## MRPS30 Uncharacterized protein, Gallus gallus

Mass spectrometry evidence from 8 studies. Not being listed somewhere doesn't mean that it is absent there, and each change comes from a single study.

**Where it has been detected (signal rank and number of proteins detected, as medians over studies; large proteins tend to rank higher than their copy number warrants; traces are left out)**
- liver; rank 1800 of 5300 (1 study)
- DT40 cells; rank 2000 of 5100 (2 studies, 990 to 3000)
- midbrain; rank 2200 of 5800 (1 study)
- bursa of Fabricius (Gallus gallus with Reticuloendotheliosis virus); rank 3000 of 5600 (1 study)
- chondrogenic micromass culture; rank 3200 of 5900 (1 study)
- brain; rank 3500 of 6300 (1 study)

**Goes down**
- chondrogenic micromass cultures from chicken embryonic limb bud chondroprogenitor cells | day 15 vs day 1 of chondrogenic culture | 2.5x (n=3)
- chondrogenic micromass cultures from chicken embryonic limb bud chondroprogenitor cells | day 6 vs day 1 of chondrogenic culture | 1.8x (n=3)

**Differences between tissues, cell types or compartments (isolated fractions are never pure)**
- Gallus gallus embryo cells | migrasomes (trypsin) vs cell body | 2.1x higher (n=2)